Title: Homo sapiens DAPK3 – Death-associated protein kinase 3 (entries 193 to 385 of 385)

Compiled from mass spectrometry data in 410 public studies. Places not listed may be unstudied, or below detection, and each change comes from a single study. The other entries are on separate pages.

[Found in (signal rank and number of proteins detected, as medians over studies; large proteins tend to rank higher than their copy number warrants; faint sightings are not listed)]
• hESC-derived organoids: rank 4000 of 7200 (1 study)
• microglia: rank 4000 of 7200 (1 study)
• intestinal organoid monolayers (Homo sapiens with microbial community): rank 3800 of 6300 (1 study)
• giant cell tumor of bone cells: rank 4000 of 7000 (1 study)
• SW480 cells: rank 4200 of 7700 (4 studies, 3700 to 6400)
• SW620 cells: rank 4000 of 6800 (3 studies, 3600 to 4300)
• NCI-H1568 cells: rank 4100 of 7200 (1 study)
• MCF10A cells: rank 4000 of 6800 (4 studies, 1800 to 5100)
• Jurkat cells: rank 4300 of 8100 (4 studies, 3000 to 5200)
• EBC-1 cells: rank 4100 of 7100 (1 study)
• A549-hACE2 cells: rank 4000 of 6700 (1 study)
• Calu-3 cells (Homo sapiens with Severe acute respiratory syndrome coronavirus 2): rank 4200 of 7400 (2 studies, 3700 to 4600)
• metastatic pancreatic ductal adenocarcinoma tumor: rank 4000 of 7000 (1 study)
• colorectal adenoma: rank 3500 of 5200 (2 studies)
• PANC-1 cells: rank 4100 of 7200 (4 studies, 2900 to 4200)
• BT-20 cells: rank 4400 of 8100 (1 study)
• Caco-2 cells (Homo sapiens with Severe acute respiratory syndrome coronavirus 2): rank 3500 of 5200 (3 studies, 3400 to 4700)
• A549-hACE2 cells (Homo sapiens with Severe acute respiratory syndrome coronavirus 2): rank 4000 of 6700 (1 study)
• glioma stem cells: rank 4500 of 8500 (2 studies, 2500 to 6500)
• MFM223 and MDA-MB-231 cells: rank 4100 of 6900 (1 study)
• tumor pericytes: rank 3700 of 5600 (1 study)
• colorectal cancer organoids: rank 3900 of 6400 (1 study)
• cancer cell lines: rank 4100 of 6900 (2 studies)
• U1 cells (Homo sapiens with Human immunodeficiency virus 1): rank 3900 of 6400 (1 study)
• HPAC cells: rank 3900 of 6100 (1 study)
• LNCaP cells: rank 3900 of 6300 (1 study)
• Merkel cell carcinoma xenograft tumor (Homo sapiens with Mus musculus): rank 5100 of 11000 (1 study)
• renal proximal tubular epithelial cells: rank 4300 of 7500 (1 study)
• NCI-H1975 cells: rank 4400 of 7900 (1 study)
• stem cell-derived cerebral organoids: rank 3700 of 5600 (1 study)
• U937 cells: rank 4000 of 6400 (1 study)
• A431 cells: rank 4500 of 8000 (2 studies, 4200 to 4700)
• HT-29 cells: rank 4800 of 9100 (3 studies, 3300 to 6500)
• renal proximal tubular epithelial cells (Homo sapiens with BK polyomavirus): rank 4400 of 7500 (1 study)
• A549 cells (Homo sapiens with Influenza A virus): rank 4800 of 8800 (2 studies, 4400 to 5100)
• osteoblasts: rank 4300 of 7100 (1 study)
• A375 cells: rank 4100 of 6500 (6 studies, 3200 to 4700)
• bone marrow mesenchymal stem cells: rank 4300 of 7100 (1 study)
• SH-SY5Y cells: rank 4800 of 8900 (6 studies, 2600 to 6400)
• kidney tubulointerstitium: rank 4200 of 6800 (1 study)
• breast tumor: rank 4200 of 6700 (1 study)
• KBM-7 cells: rank 4500 of 7500 (1 study)
• A-498 cells: rank 4500 of 7400 (1 study)
• HEK293 cells: rank 4400 of 7300 (12 studies, middle half 3100 to 4700)
• double-positive cells: rank 4000 of 5800 (1 study)
• granulosa cells: rank 4000 of 5700 (1 study)
• trophectoderm-like cells: rank 4900 of 8600 (1 study)
• Calu-3 cells: rank 4500 of 7400 (1 study)
• HAP1 cells: rank 4400 of 7100 (3 studies, 3400 to 4700)
• HCT116 cells: rank 4900 of 8700 (5 studies, 4000 to 5600)
• osteosarcoma cells: rank 4400 of 7100 (1 study)
• HEK293T cells: rank 4600 of 7500 (8 studies, middle half 3600 to 5100)
• proximal tubular epithelial cells: rank 4200 of 6400 (1 study)
• DLD-1 cells: rank 5100 of 9300 (2 studies, 4800 to 5400)
• skin organoid epidermis: rank 4500 of 7100 (1 study)
• pancreas: rank 4200 of 6400 (1 study)
• liver metastasis: rank 4500 of 7000 (1 study)
• SEM cells: rank 4800 of 8100 (1 study)
• NALM-6 cells: rank 4800 of 8100 (1 study)
• A549 cells (Homo sapiens with Simian adenovirus Y25 with Severe acute respiratory syndrome coronavirus 2): rank 4300 of 6400 (1 study)
• iPSC-derived macrophages: rank 4600 of 7200 (2 studies, 3700 to 5500)
• ovarian clear cell carcinoma cells: rank 4200 of 6100 (1 study)
• AsPC-1 cells: rank 4400 of 6700 (1 study)
• organotypic epidermis: rank 4400 of 6700 (1 study)
• Caco-2 cells: rank 4700 of 7400 (1 study)
• lymphoma cell lines: rank 5200 of 9100 (1 study)
• MCF7 cells: rank 4700 of 7600 (4 studies, 3000 to 5600)
• enteroids: rank 4300 of 6300 (1 study)
• K562 cells: rank 4600 of 6900 (9 studies, middle half 3900 to 4800)
• breast: rank 4500 of 6600 (2 studies, 4000 to 5000)
• RC-K8 cells: rank 4900 of 7800 (1 study)
• gastric cancer cell lines: rank 4800 of 7500 (1 study)
• T-ALL cells: rank 4800 of 7500 (1 study)
• SK-MEL-2 cells: rank 5100 of 8000 (1 study)
• head and neck squamous cell carcinoma tumor: rank 5400 of 9200 (1 study)
• ovarian tumor: rank 4900 of 7300 (1 study)
• BT-474 cells: rank 5100 of 7700 (2 studies, 3800 to 6300)
• NCI-H2030 cells: rank 5200 of 7900 (1 study)
• H441 cells: rank 5100 of 7700 (2 studies, 5000 to 5300)
• CD4+ T cells: rank 5200 of 7700 (1 study)
• JJN-3 cells: rank 5500 of 8400 (1 study)
• HMy2.C1R cells: rank 5300 of 7700 (1 study)
• iPSC-derived retinal pigment epithelium: rank 5200 of 7600 (1 study)
• Flp-In 293 cells: rank 5300 of 7700 (1 study)
• NCI-H929 cells: rank 5700 of 8500 (1 study)
• SK-MEL-147 cells: rank 5500 of 8000 (1 study)
• prostate cancer cells: rank 6100 of 9600 (1 study)
• SNU-C5 cells (Homo sapiens with Escherichia coli): rank 6000 of 9100 (1 study)
• T-REx-293 cells: rank 6000 of 8900 (1 study)
• PSN1 cells: rank 6100 of 8900 (1 study)

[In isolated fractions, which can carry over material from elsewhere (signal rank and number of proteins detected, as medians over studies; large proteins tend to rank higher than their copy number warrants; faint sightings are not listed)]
• HEK293 cells, Sarkosyl-soluble fraction: rank 680 of 3300 (1 study)
• MDA-MB-231 cells, nucleus: rank 860 of 4600 (1 study)
• fibroblasts, organelles (Homo sapiens with Murine respirovirus): rank 1900 of 6700 (1 study)
• glioblastoma cells, mitochondria-associated membranes: rank 2000 of 7500 (1 study)

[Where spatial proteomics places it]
• nucleus: U2OS cells, NCI-H1975 cells, NCI-H2009 cells, NCI-H727 cells, SGBS adipocytes, SGBS preadipocytes, THP-1 cells
• nucleosol: HCC827 cells, NCI-H322 cells

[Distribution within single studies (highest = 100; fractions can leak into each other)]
• thyroid cancer cells 100, pleura cancer cell lines 77, central nervous system cancer cell lines 69, biliary tract cancer cell lines 67, down to prostate cancer cell lines 26
• hepatic stellate cells 100, liver sinusoidal endothelial cells 27, Kupffer cells 17
• SU.86.86 cells 100, KYSE-270 cells 64, TT cells 2
• CAL-33 cells 100, SK-N-AS cells 68, HEK293T cells 42, Jurkat cells 32
• RPE1 cells 100, U2OS cells 64, HCT116 cells 51, HEK293T cells 35
• SNU-387 cells 100, SNU-182 cells 89, HuH-6 cells 79, HLE cells 57, down to HuH-1 cells 17
• LPS141 cells 100, BLM cells 67, A431 cells 54, NCI-H1975 cells 48, down to Jurkat cells 18
• SNU-387 cells 100, SNU-182 cells 90, Huh-6 cells 80, HLE cells 57, down to HuH-1 cells 17
• fractions of neural stem cells: nucleus 100, whole 32, cytosol 18

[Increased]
• primary B cells isolated from human peripheral blood and cultured | EBV infection (4 days) vs uninfected | 2-fold (n=3)
• primary B cells isolated from human peripheral blood and cultured | EBV infection (7 days) vs uninfected | 2.1-fold (n=3)
• primary B cells isolated from human peripheral blood and cultured | EBV infection (14 days) vs uninfected | 2-fold (n=3)
• primary B cells isolated from human peripheral blood and cultured | EBV infection (28 days) vs uninfected | 2.2-fold (n=3)
• human EW-22 Ewing sarcoma cells with doxycycline-inducible EWSR1-FLI1 shRNA | doxycycline-induced EWSR1-FLI1 knockdown vs untreated | 1.8-fold (n=3)
• nuclear fraction of primary human foreskin fibroblasts | HSV-1 RF (3 h) vs mock | 2.2-fold (n=3)
• human HCC827 lung adenocarcinoma cells | gefitinib-resistant HCC827/GR vs parental HCC827 | 1.6-fold (n=3)
• human HCCLM3 hepatocellular carcinoma cells | TGFB1 (10 ng/mL, 48 h) vs untreated | 2.9-fold (n=3)
• human HEK293 cells | ATP5F1B knockout vs wild type | 1.6-fold (n=3)
• human HEK293T cells | MLN4924 (2 µM, 24 h) vs DMSO | 1.7-fold (n=3)
• human HEK293T cells | chronic heat stress 39 °C for 4 days vs 37 °C, Hsp90α knockout | 1.6-fold (n=3)
• human HEK293T cells | MG132 vs DMSO in cysteine-free medium | quantified only in MG132 cys-free (n=4)
• human hTERT RPE-1 retinal pigment epithelial cells | ionizing radiation-induced senescence vs proliferating cells | 1.8-fold (n=4)
• human IMR90 lung fibroblasts | 8 uM Bortezomib (4 h) vs untreated, proliferative cells | 1.6-fold (n=4)
• induced hepatocytes differentiated from human iPSCs in culture vs human induced pluripotent stem cells | induced hepatocytes vs iPSCs, both control | 1.7-fold (n=5)
• decellularized extracellular matrix deposited by iPSC-derived cardiac fibroblasts | pro-fibrotic conditions (no bFGF, higher seeding density) vs control (bFGF) | 6.5-fold (n=3)
• human iPSC-derived cardiomyocytes | day 60 vs day 5 of maturation, wild type | 4.2-fold (n=3)
• human iPSC-derived endothelial cells vs human induced pluripotent stem cells | iPSC-derived endothelial cells (day 21) vs undifferentiated iPSCs | 2.3-fold (n=3)
• human induced pluripotent stem cells differentiated into keratinocytes in culture | passage 0 vs day 17 of differentiation | 1.8-fold (n=5)
• human Ff-I01 iPSCs differentiated into hepatocyte-like cells in 2D culture | day 4 of differentiation vs day 0 iPSCs | 2.1-fold (n=2)
• human Ff-I01 iPSCs differentiated into hepatocyte-like cells in 2D culture | day 7 of differentiation vs day 0 iPSCs | 2.1-fold (n=3)
• human Ff-I01 iPSCs differentiated into hepatocyte-like cells in 2D culture | day 9 of differentiation vs day 0 iPSCs | 1.6-fold (n=3)
• human Ff-I01 iPSCs differentiated into hepatocyte-like cells in 2D culture | day 11 of differentiation vs day 0 iPSCs | 1.4-fold (n=3)
• human Ff-I01 iPSCs differentiated into hepatocyte-like cells in 2D culture | day 21 of differentiation vs day 0 iPSCs | 2.3-fold (n=3)
• human K029A melanoma cells | chronic BRAF-inhibitor resistant vs parental, both DMSO-treated | 1.3-fold (n=3)
• human MCF10A cells | TGF-β1 (10 days) vs untreated | 2-fold (n=2)
• human OPM2 multiple myeloma cells | 3 nM carfilzomib (16 h) vs DMSO | 1.3-fold (n=3)
• human RPE1 cells arrested in G1 with palbociclib | palbociclib 6 days vs 2 days | 1.4-fold (n=3)
• full-thickness skin biopsies from leg wounds of healthy older adults | 2 days after wounding vs 1 day after wounding | 1.9-fold (n=14)
• full-thickness skin biopsies from leg wounds of healthy older adults | 7 days after wounding vs 1 day after wounding | 1.5-fold (n=14)
• human WI-38 fibroblast cells | aging vs control | 1.7-fold

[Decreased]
• human 22Rv1 prostate cancer cells vs human RWPE-1 benign prostate epithelial cells | 22Rv1 prostate cancer cells vs benign RWPE-1 cells, both in MEM | 1.8-fold (n=3)
• human A549 cells | PR8 wild-type influenza A virus infection vs mock | 1.6-fold (n=6)
• adrenal gland tissue from children | adrenocortical tumour vs normal adrenal tissue | 1.6-fold (n=32)
• human ARPE-19 retinal pigment epithelial cells | Y-39983 ROCK inhibitor (1 µM, 48 h) vs vehicle control | 2.2-fold (n=3)
• primary human brain astrocytes cultured from healthy cortical tissue | SARS-CoV-2 infection vs mock | 1.6-fold (n=3)
• primary human brain astrocytes cultured from healthy cortical tissue | HIV-1 and SARS-CoV-2 co-infection vs mock | 1.6-fold (n=3)
• human BxPC-3 pancreatic ductal adenocarcinoma cells | RS-35d (20 µM, 24 h) vs DMSO vehicle | 2.5-fold (n=3)
• brain microvessels isolated from post-mortem human cortex | development group (neonates and infants) vs children and adults | 2.4-fold (n=10)
• 10-week cortical organoids differentiated from human induced pluripotent stem cells vs human induced pluripotent stem cells (UCLiOO017-A-1 line) | cortical organoids (IDMA medium) vs undifferentiated iPSCs | quantified only in iPSC (n=3)
• adipocytes differentiated in culture from stromal vascular fraction cells of human subcutaneous adipose tissue | rosiglitazone vs solvent control | 1.6-fold (n=7)
• human HMC3 microglial cells | Torin2 (24 h) vs DMSO | 2-fold (n=3)
• human hiPSC-derived Ngn2-induced neurons vs human hiPSCs | Ngn2-induced neurons (18 days) vs hiPSCs | 32-fold (n=2)
• H9 human embryonic stem cells differentiating into induced neurons by NGN2 induction | day 4 vs day 0 of neuronal differentiation | 1.6-fold (n=2)
• H9 human embryonic stem cells differentiating into induced neurons by NGN2 induction | day 6 vs day 0 of neuronal differentiation | 1.8-fold (n=2)
• H9 human embryonic stem cells differentiating into induced neurons by NGN2 induction | day 8 vs day 0 of neuronal differentiation | 2.1-fold (n=2)
• H9 human embryonic stem cells differentiating into induced neurons by NGN2 induction | day 10 vs day 0 of neuronal differentiation | 2.4-fold (n=2)
• H9 human embryonic stem cells differentiating into induced neurons by NGN2 induction | day 12 vs day 0 of neuronal differentiation | 2.7-fold (n=2)
• human iPSC-derived cells carrying doxycycline-inducible NGN2, cultured feeder-free | day 7 of neuronal induction vs undifferentiated iPSCs | 2.9-fold (n=3)
• human iPSC-derived cells carrying doxycycline-inducible NGN2, cultured feeder-free | day 14 of neuronal induction vs undifferentiated iPSCs | 2.6-fold (n=3)
• infrarenal abdominal aorta tissue from human adults | aneurysm tissue without thrombus vs control aorta | 5.3-fold (n=5)
• human KOLF2.1J iPSCs differentiated into neurons in culture | day 7 of neuronal differentiation vs undifferentiated iPSCs | 180-fold (n=5)
• human KOLF2.1J iPSCs differentiated into neurons in culture | day 28 of neuronal differentiation vs undifferentiated iPSCs | 2900-fold (n=5)
• human NGN3-inducible iPSC-derived neurons (NGN3m line) differentiated in culture | day 3 vs day 0 of doxycycline-induced NGN3 differentiation | 1.7-fold (n=3)
• human NGN3-inducible iPSC-derived neurons (NGN3m line) differentiated in culture | day 5 vs day 0 of doxycycline-induced NGN3 differentiation | 1.5-fold (n=3)
• extracellular vesicles secreted by human MOLM-14 acute myeloid leukemia cells | 100 nM crenolanib vs DMSO control | 2.4-fold (n=3)
• extracellular vesicles secreted by human MOLM-14 acute myeloid leukemia cells | 10 nM crenolanib plus 50 nM HPI-1 vs DMSO control | 1.9-fold (n=3)
• human NB1 neuroblastoma cells | ALKAL2 with lorlatinib vs ALKAL2 alone, 24 h | 1.5-fold (n=2)
• human NCI-H1944 lung adenocarcinoma cells | IFN-γ (48 h) vs no IFN-γ, both with PTP4A1 siRNA | 1.3-fold (n=3)
• hSYN1::dTomato-positive cells FACS-sorted from telencephalic organoids grown from human H9 dual reporter stem cells | day 120 vs day 40 in hSYN1::dTomato+ neurons | 1.4-fold (n=3)
• human OMM2.5 uveal melanoma cells expressing Cas9 with a doxycycline-inducible CDS2 sgRNA | doxycycline-induced CDS2 knockout vs DMSO vehicle | 1.4-fold (n=3)
• human OV231 ovarian cancer cells | wheldone (1 µM, 24 h) vs DMSO | 1.6-fold (n=3)
• human ReNcell neural stem cells differentiated into neurons | day 8 vs day 0 of neuronal induction, 2D culture | 1.5-fold (n=2)
• human ReNcell neural stem cells differentiated into neurons | day 18 vs day 0 of neuronal induction, 2D culture | 1.4-fold (n=2)
• human ReNcell neural stem cells differentiated into neurons | day 18 vs day 0 of neuronal induction, 3D culture | 1.6-fold (n=2)
• primary human retinal endothelial cells | miR-143 mimic vs scrambled control miRNA | 1.6-fold (n=4)
• human RWPE-1 benign prostate epithelial cells | KSFM vs MEM culture medium in RWPE-1 cells | 1.8-fold (n=3)
• in vitro differentiated human SGBS adipocytes | 10 µM TBBPA vs DMSO (8 days) | 1.7-fold (n=4)
• in vitro differentiated human SGBS adipocytes | 10 µM TBBPS vs DMSO (8 days) | 1.6-fold (n=4)
• in vitro differentiated human SGBS adipocytes | 10 µM TCBPA vs DMSO (8 days) | 1.6-fold (n=4)
• human SH-SY5Y neuroblastoma cells | differentiated vs undifferentiated, wild type | 4.6-fold (n=3)
• tissue-engineered human veins | reconditioning with whole blood vs decellularized | 1.5-fold (n=15)

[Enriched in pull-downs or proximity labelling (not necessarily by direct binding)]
• anti-p62 immunoprecipitates from human A549 cells vs IgG control immunoprecipitates from human A549 cells | p62 pull-down vs IgG control, untreated cells | 3.4-fold (n=4)
• co-immunoprecipitations from human HEK293 cells | PLPBP co-immunoprecipitation vs control IgG | quantified only in PLPBP IP (n=4)
• anti-IgG, anti-CXXC1 and anti-SETD1 immunoprecipitations from human multiple myeloma cells | CXXC1 pull-down vs IgG control | quantified only in CXXC1 IP (n=4)
• streptavidin pull-downs from human NB4 promyelocytic leukemia cells differentiated with ATRA for 7 days | BirA-KINDLIN3 vs wild type, both with biotin | quantified only in BirA-KINDLIN3 + biotin (n=3)

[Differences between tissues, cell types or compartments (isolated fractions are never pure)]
• Homo sapiens A549 cells | late vs early endosomes, infected without amphotericin B | 1.7-fold lower (n=3)
• Homo sapiens | blood outgrowth endothelial cells vs umbilical vein endothelial cells, both untreated | 1.5-fold higher (n=3)
• Homo sapiens | cancer-associated fibroblasts vs cancer cell lines | 4.1-fold higher (n=3)
• Homo sapiens CD4+ T cells | membrane/organelle fraction vs cytosol, resting cells | 1.9-fold lower (n=3)
• Homo sapiens | hepatic stellate cells vs hepatocytes | quantified only in Stellate cells (n=3)
• Homo sapiens | HLE cells vs PH5CH hepatocytes | 1.6-fold higher (n=3)
• Homo sapiens | HT-29 cells vs iPSCs | 1.6-fold lower (n=3)
• human neural stem cells | nucleus vs whole cell input | 3.2-fold higher (n=4)
• human neural stem cells | nucleus vs cytosol | 5.4-fold higher (n=4)

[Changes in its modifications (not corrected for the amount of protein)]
• S311 and/or S312 phosphorylation (O43293): human 59M ovarian cancer cells | CT45 siRNA vs control siRNA, untreated | 1.6-fold higher (n=4)
• S311 and/or S312 phosphorylation (O43293): human 59M ovarian cancer cells | CT45 siRNA vs control siRNA, carboplatin | 1.9-fold higher (n=4)
• S312 phosphorylation (O43293): human ACHN kidney cancer cells with RICTOR shRNA vs human ACHN kidney cancer cells with scrambled shRNA | RICTOR shRNA vs scrambled shRNA, both not irradiated | 4.1-fold lower (n=4)